Title: SPG7 (SPG7 matrix AAA peptidase subunit, paraplegin) in Macaca fascicularis

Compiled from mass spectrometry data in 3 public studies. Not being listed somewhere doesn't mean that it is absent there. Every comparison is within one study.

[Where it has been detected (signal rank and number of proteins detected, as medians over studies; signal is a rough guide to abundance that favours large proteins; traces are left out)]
- liver: rank 1900 of 4300 (1 study)
- cerebral cortex: rank 2700 of 5300 (1 study)
- spinal cord: rank 3100 of 5200 (1 study)

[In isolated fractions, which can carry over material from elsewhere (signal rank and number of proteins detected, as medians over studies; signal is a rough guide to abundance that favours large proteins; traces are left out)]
- cerebral cortex, synaptosomes: rank 2200 of 7900 (1 study)